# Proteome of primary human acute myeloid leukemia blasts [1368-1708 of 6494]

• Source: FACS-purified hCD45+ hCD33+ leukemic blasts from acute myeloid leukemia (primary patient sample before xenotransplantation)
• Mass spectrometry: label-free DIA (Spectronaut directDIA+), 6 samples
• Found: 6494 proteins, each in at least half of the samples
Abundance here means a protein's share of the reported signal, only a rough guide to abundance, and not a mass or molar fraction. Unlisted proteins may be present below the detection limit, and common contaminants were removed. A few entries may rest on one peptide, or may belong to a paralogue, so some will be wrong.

EIF4G3 (Eukaryotic translation initiation factor 4 gamma 3) [O43432]: 110 ppm; RDX (Radixin) [P35241]: 110 ppm; NIBAN1 (Protein Niban 1) [Q9BZQ8]: 110 ppm; LPCAT1 (Lysophosphatidylcholine acyltransferase 1) [Q8NF37]: 110 ppm; WDR77 (Methylosome protein WDR77) [Q9BQA1]: 110 ppm; DIS3 (Exosome complex exonuclease RRP44) [Q9Y2L1]: 110 ppm; Ppil3 (Peptidyl-prolyl cis-trans isomerase-like 3) [Q9D6L8]: 110 ppm; PWP2 (Periodic tryptophan protein 2 homolog) [Q15269]: 110 ppm; IRF2BP2 (Interferon regulatory factor 2-binding protein 2) [Q7Z5L9]: 110 ppm; TERF2 (Telomeric repeat-binding factor 2) [Q15554]: 110 ppm; GMPR2 (GMP reductase 2) [Q9P2T1]: 110 ppm; SEPTIN11 (Septin-11) [Q9NVA2]: 110 ppm; Runx2 (Runt-related transcription factor 2) [Q08775]: 110 ppm.
SKAP2 (Src kinase-associated phosphoprotein 2) [O75563]: 110 ppm; EIF3I (Eukaryotic translation initiation factor 3 subunit I) [Q13347]: 110 ppm; SNRPC (U1 small nuclear ribonucleoprotein C) [P09234]: 110 ppm; AKR1C3 (Aldo-keto reductase family 1 member C3) [P42330]: 110 ppm; PRKAG1 (5'-AMP-activated protein kinase subunit gamma-1) [P54619]: 110 ppm; Max (Protein max) [P28574]: 110 ppm; MRPL58 (Large ribosomal subunit protein mL62) [Q14197]: 110 ppm; RASSF2 (Ras association domain-containing protein 2) [P50749]: 110 ppm; AP2A1 (AP-2 complex subunit alpha-1) [O95782]: 110 ppm; MRPS7 (Small ribosomal subunit protein uS7m) [Q9Y2R9]: 110 ppm; PTRH2 (Peptidyl-tRNA hydrolase 2, mitochondrial) [Q9Y3E5]: 110 ppm; ISG20L2 (Interferon-stimulated 20 kDa exonuclease-like 2) [Q9H9L3]: 110 ppm; BRIX1 (Ribosome biogenesis protein BRX1 homolog) [Q8TDN6]: 110 ppm.
MRGBP (MRG/MORF4L-binding protein) [Q9NV56]: 110 ppm; OSBP (Oxysterol-binding protein 1) [P22059]: 110 ppm; SPTLC2 (Serine palmitoyltransferase 2) [O15270]: 110 ppm; ALYREF (THO complex subunit 4) [Q86V81]: 110 ppm; PCMT1 (Protein-L-isoaspartate(D-aspartate) O-methyltransferase) [P22061]: 110 ppm; LSM3 (U6 snRNA-associated Sm-like protein LSm3) [P62310]: 110 ppm; TERF2IP (Telomeric repeat-binding factor 2-interacting protein 1) [Q9NYB0]: 110 ppm; LYPLA1 (Acyl-protein thioesterase 1) [O75608]: 110 ppm; HMGB3 (High mobility group protein B3) [O15347]: 110 ppm; TBL2 (Transducin beta-like protein 2) [Q9Y4P3]: 110 ppm; DNAJC10 (DnaJ homolog subfamily C member 10) [Q8IXB1]: 110 ppm; C6orf120 (UPF0669 protein C6orf120) [Q7Z4R8]: 100 ppm; MIS18BP1 (Mis18-binding protein 1) [Q6P0N0]: 100 ppm.
Tmem160 (Transmembrane protein 160) [Q9D938]: 100 ppm; PRDX4 (Peroxiredoxin-4) [Q13162]: 100 ppm; APOBEC3C (DNA dC->dU-editing enzyme APOBEC-3C) [Q9NRW3]: 100 ppm; LARP7 (La-related protein 7) [Q4G0J3]: 100 ppm; DGKA (Diacylglycerol kinase alpha) [P23743]: 100 ppm; ARRB1 (Beta-arrestin-1) [P49407]: 100 ppm; HIKESHI (Protein Hikeshi) [Q53FT3]: 100 ppm; MRPS27 (Small ribosomal subunit protein mS27) [Q92552]: 100 ppm; MRPL21 (Large ribosomal subunit protein bL21m) [Q7Z2W9]: 100 ppm; EMP3 (Epithelial membrane protein 3) [P54852]: 100 ppm; BTF3L4 (Transcription factor BTF3 homolog 4) [Q96K17]: 100 ppm; OXSR1 (Serine/threonine-protein kinase OSR1) [O95747]: 100 ppm; ACAP2 (Arf-GAP with coiled-coil, ANK repeat and PH domain-containing protein 2) [Q15057]: 100 ppm.
PNPO (Pyridoxine-5'-phosphate oxidase) [Q9NVS9]: 100 ppm; UTP15 (U3 small nucleolar RNA-associated protein 15 homolog) [Q8TED0]: 100 ppm; COPZ1 (Coatomer subunit zeta-1) [P61923]: 100 ppm; SEPTIN2 (Septin-2) [Q15019]: 100 ppm; MAN2C1 (Alpha-mannosidase 2C1) [Q9NTJ4]: 100 ppm; SURF6 (Surfeit locus protein 6) [O75683]: 100 ppm; MRPL19 (Large ribosomal subunit protein bL19m) [P49406]: 100 ppm; ARSA (Arylsulfatase A) [P15289]: 100 ppm; AK3 (GTP:AMP phosphotransferase AK3, mitochondrial) [Q9UIJ7]: 100 ppm; GMIP (GEM-interacting protein) [Q9P107]: 100 ppm; MAD2L1 (Mitotic spindle assembly checkpoint protein MAD2A) [Q13257]: 100 ppm; SCP2 (Sterol carrier protein 2) [P22307]: 100 ppm; TRMT10C (tRNA methyltransferase 10 homolog C) [Q7L0Y3]: 100 ppm.
MGAT2 (Alpha-1,6-mannosyl-glycoprotein 2-beta-N-acetylglucosaminyltransferase) [Q10469]: 100 ppm; RFC4 (Replication factor C subunit 4) [P35249]: 100 ppm; WDFY4 (WD repeat- and FYVE domain-containing protein 4) [Q6ZS81]: 100 ppm; ACO1 (Cytoplasmic aconitate hydratase) [P21399]: 100 ppm; MRPS33 (Small ribosomal subunit protein mS33) [Q9Y291]: 100 ppm; MTCH1 (Mitochondrial carrier homolog 1) [Q9NZJ7]: 100 ppm; HERC1 (Probable E3 ubiquitin-protein ligase HERC1) [Q15751]: 100 ppm; TMOD3 (Tropomodulin-3) [Q9NYL9]: 100 ppm; NUP43 (Nucleoporin Nup43) [Q8NFH3]: 100 ppm; ZNF638 (Zinc finger protein 638) [Q14966]: 100 ppm; VASP (Vasodilator-stimulated phosphoprotein) [P50552]: 100 ppm; ELMOD2 (ELMO domain-containing protein 2) [Q8IZ81]: 100 ppm; ATXN10 (Ataxin-10) [Q9UBB4]: 100 ppm.
USP5 (Ubiquitin carboxyl-terminal hydrolase 5) [P45974]: 100 ppm; RAB5B (Ras-related protein Rab-5B) [P61020]: 100 ppm; BIN2 (Bridging integrator 2) [Q9UBW5]: 100 ppm; TECR (Very-long-chain enoyl-CoA reductase) [Q9NZ01]: 100 ppm; CCDC124 (Coiled-coil domain-containing protein 124) [Q96CT7]: 100 ppm; CBX3 (Chromobox protein homolog 3) [Q13185]: 100 ppm; DAZAP1 (DAZ-associated protein 1) [Q96EP5]: 100 ppm; TMEM33 (Transmembrane protein 33) [P57088]: 100 ppm; DDRGK1 (DDRGK domain-containing protein 1) [Q96HY6]: 100 ppm; SOD2 (Superoxide dismutase [Mn], mitochondrial) [P04179]: 100 ppm; PPID (Peptidyl-prolyl cis-trans isomerase D) [Q08752]: 100 ppm; VPS36 (Vacuolar protein-sorting-associated protein 36) [Q86VN1]: 100 ppm; FLOT2 (Flotillin-2) [Q14254]: 100 ppm.
IBA57 (Iron-sulfur cluster assembly factor IBA57, mitochondrial) [Q5T440]: 100 ppm; MTHFD1L (Monofunctional C1-tetrahydrofolate synthase, mitochondrial) [Q6UB35]: 100 ppm; ISCA2 (Iron-sulfur cluster assembly 2 homolog, mitochondrial) [Q86U28]: 100 ppm; FAF2 (FAS-associated factor 2) [Q96CS3]: 100 ppm; PGAM5 (Serine/threonine-protein phosphatase PGAM5, mitochondrial) [Q96HS1]: 100 ppm; GARS1 (Glycine--tRNA ligase) [P41250]: 100 ppm; MRPL24 (Large ribosomal subunit protein uL24m) [Q96A35]: 99 ppm; EPDR1 (Mammalian ependymin-related protein 1) [Q9UM22]: 99 ppm; NUP214 (Nuclear pore complex protein Nup214) [P35658]: 99 ppm; NOL10 (Nucleolar protein 10) [Q9BSC4]: 99 ppm; EIF3D (Eukaryotic translation initiation factor 3 subunit D) [O15371]: 99 ppm; RRP12 (RRP12-like protein) [Q5JTH9]: 99 ppm; CLYBL (Citramalyl-CoA lyase, mitochondrial) [Q8N0X4]: 99 ppm.
HEXD (Hexosaminidase D) [Q8WVB3]: 99 ppm; ARHGAP45 (Rho GTPase-activating protein 45) [Q92619]: 99 ppm; NUP50 (Nuclear pore complex protein Nup50) [Q9UKX7]: 99 ppm; ABCB10 (ATP-binding cassette sub-family B member 10, mitochondrial) [Q9NRK6]: 99 ppm; CEBPZ (CCAAT/enhancer-binding protein zeta) [Q03701]: 99 ppm; Emc3 (ER membrane protein complex subunit 3) [Q99KI3]: 98 ppm; NUP93 (Nuclear pore complex protein Nup93) [Q8N1F7]: 98 ppm; PLBD2 (Putative phospholipase B-like 2) [Q8NHP8]: 98 ppm; OAS3 (2'-5'-oligoadenylate synthase 3) [Q9Y6K5]: 98 ppm; MEMO1 (Protein MEMO1) [Q9Y316]: 98 ppm, seen in 5 of 6; GRAMD4 (GRAM domain-containing protein 4) [Q6IC98]: 98 ppm; BRD3 (Bromodomain-containing protein 3) [Q15059]: 98 ppm; ARHGEF6 (Rho guanine nucleotide exchange factor 6) [Q15052]: 98 ppm.
AGL (Glycogen debranching enzyme) [P35573]: 98 ppm; CMBL (Carboxymethylenebutenolidase homolog) [Q96DG6]: 98 ppm; IMPDH1 (Inosine-5'-monophosphate dehydrogenase 1) [P20839]: 98 ppm; NBAS (NBAS subunit of NRZ tethering complex) [A2RRP1]: 98 ppm; POLR2E (DNA-directed RNA polymerases I, II, and III subunit RPABC1) [P19388]: 97 ppm; ROMO1 (Reactive oxygen species modulator 1) [P60602]: 97 ppm; CENPC (Centromere protein C) [Q03188]: 97 ppm; RANBP3 (Ran-binding protein 3) [Q9H6Z4]: 97 ppm; RIC8A (Chaperone Ric-8A) [Q9NPQ8]: 97 ppm; GATD1 (Glutamine amidotransferase-like class 1 domain-containing protein 1) [Q8NB37]: 97 ppm; B2M (Beta-2-microglobulin) [P61769]: 97 ppm; IDE (Insulin-degrading enzyme) [P14735]: 97 ppm; POLR1G (DNA-directed RNA polymerase I subunit RPA34) [O15446]: 97 ppm.
Pura (Transcriptional activator protein Pur-alpha) [P42669]: 97 ppm; SEC24B (Protein transport protein Sec24B) [O95487]: 97 ppm; CDS2 (Phosphatidate cytidylyltransferase 2) [O95674]: 97 ppm; ARL6IP6 (ADP-ribosylation factor-like protein 6-interacting protein 6) [Q8N6S5]: 96 ppm; SNX3 (Sorting nexin-3) [O60493]: 96 ppm; ARHGAP30 (Rho GTPase-activating protein 30) [Q7Z6I6]: 96 ppm; GHDC (GH3 domain-containing protein) [Q8N2G8]: 96 ppm; NXF1 (Nuclear RNA export factor 1) [Q9UBU9]: 96 ppm; MRPS23 (Small ribosomal subunit protein mS23) [Q9Y3D9]: 96 ppm; PDS5A (Sister chromatid cohesion protein PDS5 homolog A) [Q29RF7]: 96 ppm; XPC (DNA repair protein complementing XP-C cells) [Q01831]: 96 ppm; USP10 (Ubiquitin carboxyl-terminal hydrolase 10) [Q14694]: 96 ppm; RIGI (Antiviral innate immune response receptor RIG-I) [O95786]: 96 ppm.
DYNC1I2 (Cytoplasmic dynein 1 intermediate chain 2) [Q13409]: 96 ppm; LSM6 (U6 snRNA-associated Sm-like protein LSm6) [P62312]: 96 ppm; RRP1B (Ribosomal RNA processing protein 1 homolog B) [Q14684]: 96 ppm; ACADSB (Short/branched chain specific acyl-CoA dehydrogenase, mitochondrial) [P45954]: 96 ppm; UBA3 (NEDD8-activating enzyme E1 catalytic subunit) [Q8TBC4]: 95 ppm; ATP5MJ (ATP synthase F(0) complex subunit j, mitochondrial) [P56378]: 95 ppm; PSMB4 (Proteasome subunit beta type-4) [P28070]: 95 ppm; EMC1 (ER membrane protein complex subunit 1) [Q8N766]: 95 ppm; PDXK (Pyridoxal kinase) [O00764]: 95 ppm; PPP1R12A (Protein phosphatase 1 regulatory subunit 12A) [O14974]: 95 ppm; AUP1 (Lipid droplet-regulating VLDL assembly factor AUP1) [Q9Y679]: 95 ppm; EPS15 (Epidermal growth factor receptor substrate 15) [P42566]: 94 ppm; COPS2 (COP9 signalosome complex subunit 2) [P61201]: 94 ppm.
HARS2 (Histidine--tRNA ligase, mitochondrial) [P49590]: 94 ppm; PSMD9 (26S proteasome non-ATPase regulatory subunit 9) [O00233]: 94 ppm; RMDN3 (Regulator of microtubule dynamics protein 3) [Q96TC7]: 94 ppm; PPOX (Protoporphyrinogen oxidase) [P50336]: 94 ppm; NFKB1 (Nuclear factor NF-kappa-B p105 subunit) [P19838]: 94 ppm; DHX38 (Pre-mRNA-splicing factor ATP-dependent RNA helicase PRP16) [Q92620]: 94 ppm; PPP4C (Serine/threonine-protein phosphatase 4 catalytic subunit) [P60510]: 94 ppm; ITGAL (Integrin alpha-L) [P20701]: 94 ppm; RPLP1 (Large ribosomal subunit protein P1) [P05386]: 94 ppm; YKT6 (Synaptobrevin homolog YKT6) [O15498]: 94 ppm; RABL3 (Rab-like protein 3) [Q5HYI8]: 94 ppm; FYCO1 (FYVE and coiled-coil domain-containing protein 1) [Q9BQS8]: 94 ppm; PRAM1 (PML-RARA-regulated adapter molecule 1) [Q96QH2]: 93 ppm.
WDR33 (pre-mRNA 3' end processing protein WDR33) [Q9C0J8]: 93 ppm; TMEM184C (Transmembrane protein 184C) [Q9NVA4]: 93 ppm; TMED5 (Transmembrane emp24 domain-containing protein 5) [Q9Y3A6]: 93 ppm; SCLY (Selenocysteine lyase) [Q96I15]: 93 ppm; PLD3 (5'-3' exonuclease PLD3) [Q8IV08]: 93 ppm; RBM12B (RNA-binding protein 12B) [Q8IXT5]: 93 ppm; ARRB2 (Beta-arrestin-2) [P32121]: 93 ppm; NLRX1 (NLR family member X1) [Q86UT6]: 93 ppm; PDCD11 (Protein RRP5 homolog) [Q14690]: 93 ppm; GLYR1 (Cytokine-like nuclear factor N-PAC) [Q49A26]: 93 ppm; HEBP2 (Heme-binding protein 2) [Q9Y5Z4]: 93 ppm; EXOSC2 (Exosome complex component RRP4) [Q13868]: 93 ppm; PIN1 (Peptidyl-prolyl cis-trans isomerase NIMA-interacting 1) [Q13526]: 93 ppm.
TMED10 (Transmembrane emp24 domain-containing protein 10) [P49755]: 93 ppm; ADK (Adenosine kinase) [P55263]: 93 ppm; VPS72 (Vacuolar protein sorting-associated protein 72 homolog) [Q15906]: 93 ppm; MRPL4 (Large ribosomal subunit protein uL4m) [Q9BYD3]: 93 ppm; XPO5 (Exportin-5) [Q9HAV4]: 92 ppm; COPB1 (Coatomer subunit beta) [P53618]: 92 ppm; USP15 (Ubiquitin carboxyl-terminal hydrolase 15) [Q9Y4E8]: 92 ppm; AP3B1 (AP-3 complex subunit beta-1) [O00203]: 92 ppm; TANGO2 (Transport and Golgi organization protein 2 homolog) [Q6ICL3]: 92 ppm; SPCS2 (Signal peptidase complex subunit 2) [Q15005]: 92 ppm; SYNCRIP (Heterogeneous nuclear ribonucleoprotein Q) [O60506]: 92 ppm; SF3A1 (Splicing factor 3A subunit 1) [Q15459]: 92 ppm; NLN (Neurolysin, mitochondrial) [Q9BYT8]: 92 ppm.
ANXA7 (Annexin A7) [P20073]: 92 ppm; CHAMP1 (Chromosome alignment-maintaining phosphoprotein 1) [Q96JM3]: 92 ppm; CD2BP2 (CD2 antigen cytoplasmic tail-binding protein 2) [O95400]: 92 ppm; FARSA (Phenylalanine--tRNA ligase alpha subunit) [Q9Y285]: 92 ppm; SKIC3 (Superkiller complex protein 3) [Q6PGP7]: 92 ppm; MAP1S (Microtubule-associated protein 1S) [Q66K74]: 92 ppm; RAP1GDS1 (Rap1 GTPase-GDP dissociation stimulator 1) [P52306]: 91 ppm; PLEK (Pleckstrin) [P08567]: 91 ppm; WDR3 (WD repeat-containing protein 3) [Q9UNX4]: 91 ppm; PPP1R10 (Serine/threonine-protein phosphatase 1 regulatory subunit 10) [Q96QC0]: 91 ppm; TRMT2A (tRNA (uracil-5-)-methyltransferase homolog A) [Q8IZ69]: 91 ppm; SNRPGP15/SNRPG (Putative small nuclear ribonucleoprotein G-like protein 15) [A8MWD9]: 91 ppm; CD36 (Platelet glycoprotein 4) [P16671]: 91 ppm, seen in 5 of 6.
OLA1 (Obg-like ATPase 1) [Q9NTK5]: 91 ppm; BRI3BP (BRI3-binding protein) [Q8WY22]: 91 ppm; PEX12 (Peroxisome assembly protein 12) [O00623]: 91 ppm; EXOSC9 (Exosome complex component RRP45) [Q06265]: 91 ppm; CRLF3 (Cytokine receptor-like factor 3) [Q8IUI8]: 91 ppm; ITGA5 (Integrin alpha-5) [P08648]: 91 ppm; TIMM50 (Mitochondrial import inner membrane translocase subunit TIM50) [Q3ZCQ8]: 91 ppm; TFCP2 (Alpha-globin transcription factor CP2) [Q12800]: 90 ppm; ARMT1 (Damage-control phosphatase ARMT1) [Q9H993]: 90 ppm; GNPAT (Dihydroxyacetone phosphate acyltransferase) [O15228]: 90 ppm; RETREG3 (Reticulophagy regulator 3) [Q86VR2]: 90 ppm; Wdr26 (WD repeat-containing protein 26) [Q8C6G8]: 90 ppm; ABCF3 (ATP-binding cassette sub-family F member 3) [Q9NUQ8]: 90 ppm.
RSU1 (Ras suppressor protein 1) [Q15404]: 90 ppm; LIPA (Lysosomal acid lipase/cholesteryl ester hydrolase) [P38571]: 90 ppm; ENGASE (Cytosolic endo-beta-N-acetylglucosaminidase) [Q8NFI3]: 90 ppm; SKIC8 (Superkiller complex protein 8) [Q9GZS3]: 90 ppm; MRPL3 (Large ribosomal subunit protein uL3m) [P09001]: 90 ppm; EMC6 (ER membrane protein complex subunit 6) [Q9BV81]: 90 ppm; HSPB1 (Heat shock protein beta-1) [P04792]: 90 ppm; EIF2B1 (Translation initiation factor eIF2B subunit alpha) [Q14232]: 90 ppm; GRIPAP1 (GRIP1-associated protein 1) [Q4V328]: 90 ppm; PAPSS1 (Bifunctional 3'-phosphoadenosine 5'-phosphosulfate synthase 1) [O43252]: 89 ppm; PPM1G (Protein phosphatase 1G) [O15355]: 89 ppm; SNRPA (U1 small nuclear ribonucleoprotein A) [P09012]: 89 ppm; CALU (Calumenin) [O43852]: 89 ppm.
THOP1 (Thimet oligopeptidase) [P52888]: 89 ppm; LACTB2 (Endoribonuclease LACTB2) [Q53H82]: 89 ppm; SMARCC1 (SWI/SNF complex subunit SMARCC1) [Q92922]: 89 ppm; EIF3L (Eukaryotic translation initiation factor 3 subunit L) [Q9Y262]: 89 ppm; ATP5ME (ATP synthase F(0) complex subunit e, mitochondrial) [P56385]: 89 ppm; STXBP3 (Syntaxin-binding protein 3) [O00186]: 89 ppm; EIF5B (Eukaryotic translation initiation factor 5B) [O60841]: 89 ppm; ASMTL (Probable bifunctional dTTP/UTP pyrophosphatase/methyltransferase protein) [O95671]: 89 ppm; HIP1 (Huntingtin-interacting protein 1) [O00291]: 89 ppm; Msl2 (E3 ubiquitin-protein ligase MSL2) [Q69ZF8]: 88 ppm; ANKFY1 (Rabankyrin-5) [Q9P2R3]: 88 ppm; TMEM97 (Sigma intracellular receptor 2) [Q5BJF2]: 88 ppm; IFT25 (Intraflagellar transport protein 25 homolog) [Q9Y547]: 88 ppm.
SRPRB (Signal recognition particle receptor subunit beta) [Q9Y5M8]: 88 ppm; GNL3 (Guanine nucleotide-binding protein-like 3) [Q9BVP2]: 88 ppm; PDCD4 (Programmed cell death protein 4) [Q53EL6]: 88 ppm; PIK3CD (Phosphatidylinositol 4,5-bisphosphate 3-kinase catalytic subunit delta isoform) [O00329]: 88 ppm; NEB (Nebulin) [P20929]: 88 ppm; LANCL2 (LanC-like protein 2) [Q9NS86]: 88 ppm; DDI2 (Protein DDI1 homolog 2) [Q5TDH0]: 88 ppm; STK26 (Serine/threonine-protein kinase 26) [Q9P289]: 88 ppm; DHX37 (Probable ATP-dependent RNA helicase DHX37) [Q8IY37]: 87 ppm; AARS1 (Alanine--tRNA ligase, cytoplasmic) [P49588]: 87 ppm; SRRT (Serrate RNA effector molecule homolog) [Q9BXP5]: 87 ppm; UBE2I (SUMO-conjugating enzyme UBC9) [P63279]: 87 ppm; RNMT (mRNA cap guanine-N(7) methyltransferase) [O43148]: 87 ppm.
BCKDHB (2-oxoisovalerate dehydrogenase subunit beta, mitochondrial) [P21953]: 87 ppm; SLC25A10 (Mitochondrial dicarboxylate carrier) [Q9UBX3]: 87 ppm; ADD3 (Gamma-adducin) [Q9UEY8]: 87 ppm; EXOSC6 (Exosome complex component MTR3) [Q5RKV6]: 87 ppm; NCOA5 (Nuclear receptor coactivator 5) [Q9HCD5]: 87 ppm; MTM1 (Myotubularin) [Q13496]: 87 ppm; NDUFS8 (NADH dehydrogenase [ubiquinone] iron-sulfur protein 8, mitochondrial) [O00217]: 87 ppm; EHHADH (Peroxisomal bifunctional enzyme) [Q08426]: 87 ppm; SPICE1 (Spindle and centriole-associated protein 1) [Q8N0Z3]: 87 ppm; BUD13 (BUD13 homolog) [Q9BRD0]: 87 ppm; HDHD3 (Haloacid dehalogenase-like hydrolase domain-containing protein 3) [Q9BSH5]: 87 ppm; NSA2 (Ribosome biogenesis protein NSA2 homolog) [O95478]: 86 ppm; STAG2 (Cohesin subunit SA-2) [Q8N3U4]: 86 ppm.
ARMC10 (Armadillo repeat-containing protein 10) [Q8N2F6]: 86 ppm; Ppp2ca (Serine/threonine-protein phosphatase 2A catalytic subunit alpha isoform) [P63330]: 86 ppm; THUMPD1 (THUMP domain-containing protein 1) [Q9NXG2]: 86 ppm; MECP2 (Methyl-CpG-binding protein 2) [P51608]: 86 ppm; MYBL2 (Myb-related protein B) [P10244]: 86 ppm, seen in 5 of 6; MTAP (S-methyl-5'-thioadenosine phosphorylase) [Q13126]: 86 ppm; RNASET2 (Ribonuclease T2) [O00584]: 86 ppm; MOSPD2 (Motile sperm domain-containing protein 2) [Q8NHP6]: 86 ppm; DNM1L (Dynamin-1-like protein) [O00429]: 86 ppm; FUBP1 (Far upstream element-binding protein 1) [Q96AE4]: 86 ppm; EEF1D (Elongation factor 1-delta) [P29692]: 86 ppm; ARHGAP15 (Rho GTPase-activating protein 15) [Q53QZ3]: 85 ppm; TMEM214 (Transmembrane protein 214) [Q6NUQ4]: 85 ppm.
RBM28 (RNA-binding protein 28) [Q9NW13]: 85 ppm; STAT2 (Signal transducer and activator of transcription 2) [P52630]: 85 ppm; CYFIP1 (Cytoplasmic FMR1-interacting protein 1) [Q7L576]: 85 ppm; HEATR3 (HEAT repeat-containing protein 3) [Q7Z4Q2]: 85 ppm; DCTN1 (Dynactin subunit 1) [Q14203]: 85 ppm; THOC1 (THO complex subunit 1) [Q96FV9]: 84 ppm; LRRC57 (Leucine-rich repeat-containing protein 57) [Q8N9N7]: 84 ppm; HEBP1 (Heme-binding protein 1) [Q9NRV9]: 84 ppm; SERPINB10 (Serpin B10) [P48595]: 84 ppm, seen in 4 of 6; KCNAB2 (Voltage-gated potassium channel subunit beta-2) [Q13303]: 84 ppm; AARS2 (Alanine--tRNA ligase, mitochondrial) [Q5JTZ9]: 84 ppm; ETFDH (Electron transfer flavoprotein-ubiquinone oxidoreductase, mitochondrial) [Q16134]: 84 ppm; PPP6C (Serine/threonine-protein phosphatase 6 catalytic subunit) [O00743]: 84 ppm.
TPMT (Thiopurine S-methyltransferase) [P51580]: 84 ppm; CD2AP (CD2-associated protein) [Q9Y5K6]: 84 ppm; ALG2 (Alpha-1,3/1,6-mannosyltransferase ALG2) [Q9H553]: 84 ppm; PIK3R4 (Phosphoinositide 3-kinase regulatory subunit 4) [Q99570]: 84 ppm; IKZF1 (DNA-binding protein Ikaros) [Q13422]: 84 ppm; RABGGTA (Geranylgeranyl transferase type-2 subunit alpha) [Q92696]: 83 ppm; DHX57 (Putative ATP-dependent RNA helicase DHX57) [Q6P158]: 83 ppm; MTA2 (Metastasis-associated protein MTA2) [O94776]: 83 ppm; EPHX1 (Epoxide hydrolase 1) [P07099]: 83 ppm; TLR2 (Toll-like receptor 2) [O60603]: 83 ppm; ANAPC1 (Anaphase-promoting complex subunit 1) [Q9H1A4]: 83 ppm; CKAP4 (Cytoskeleton-associated protein 4) [Q07065]: 83 ppm, seen in 5 of 6; WDR70 (WD repeat-containing protein 70) [Q9NW82]: 83 ppm.
SIRT2 (NAD-dependent protein deacetylase sirtuin-2) [Q8IXJ6]: 83 ppm; ZC3HC1 (Zinc finger C3HC-type protein 1) [Q86WB0]: 83 ppm; SEC23IP (SEC23-interacting protein) [Q9Y6Y8]: 83 ppm; RASA1 (Ras GTPase-activating protein 1) [P20936]: 83 ppm; IFI44 (Interferon-induced protein 44) [Q8TCB0]: 83 ppm; NLRC4 (NLR family CARD domain-containing protein 4) [Q9NPP4]: 83 ppm, seen in 4 of 6; GBP2 (Guanylate-binding protein 2) [P32456]: 83 ppm; MORC3 (MORC family CW-type zinc finger protein 3) [Q14149]: 83 ppm; PDCD6 (Programmed cell death protein 6) [O75340]: 83 ppm; EHD1 (EH domain-containing protein 1) [Q9H4M9]: 83 ppm; NSF (Vesicle-fusing ATPase) [P46459]: 83 ppm; MTIF2 (Translation initiation factor IF-2, mitochondrial) [P46199]: 83 ppm; Snrnp27 (U4/U6.U5 small nuclear ribonucleoprotein 27 kDa protein) [Q8K194]: 83 ppm.
PACSIN2 (Protein kinase C and casein kinase substrate in neurons protein 2) [Q9UNF0]: 83 ppm; SCFD1 (Sec1 family domain-containing protein 1) [Q8WVM8]: 82 ppm; PPM1F (Protein phosphatase 1F) [P49593]: 82 ppm; LEMD3 (Inner nuclear membrane protein Man1) [Q9Y2U8]: 82 ppm; NMI (N-myc-interactor) [Q13287]: 82 ppm; EED (Polycomb protein EED) [O75530]: 82 ppm; DCPS (m7GpppX diphosphatase) [Q96C86]: 82 ppm; SULT1A3/SULT1A4 (Sulfotransferase 1A3) [P0DMM9]: 82 ppm; PCIF1 (mRNA (2'-O-methyladenosine-N(6)-)-methyltransferase) [Q9H4Z3]: 82 ppm; PIK3R1 (Phosphatidylinositol 3-kinase regulatory subunit alpha) [P27986]: 82 ppm; RAB34 (Ras-related protein Rab-34) [Q9BZG1]: 82 ppm; RRS1 (Ribosome biogenesis regulatory protein homolog) [Q15050]: 82 ppm; COMMD2 (COMM domain-containing protein 2) [Q86X83]: 81 ppm.
Psmd7 (26S proteasome non-ATPase regulatory subunit 7) [P26516]: 81 ppm; TASOR (Protein TASOR) [Q9UK61]: 81 ppm; SLC27A2 (Long-chain fatty acid transport protein 2) [O14975]: 81 ppm.